Rattus norvegicus RGD1564541 (STING ER exit protein)

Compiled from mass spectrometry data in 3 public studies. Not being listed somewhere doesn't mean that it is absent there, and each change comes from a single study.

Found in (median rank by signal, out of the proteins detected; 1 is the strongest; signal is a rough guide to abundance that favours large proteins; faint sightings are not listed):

• heart primordium [#2900 of 7200 (1 study)]
• R28 cells [#2900 of 4200 (1 study)]
• primitive heart tube [#3800 of 7100 (1 study)]

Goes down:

• rat INS-1E insulinoma cells; thapsigargin 200 nM (16 h) vs untreated: 1.5× (n=2)
• rat INS-1E insulinoma cells; thapsigargin 200 nM (24 h) vs untreated: 1.4× (n=2)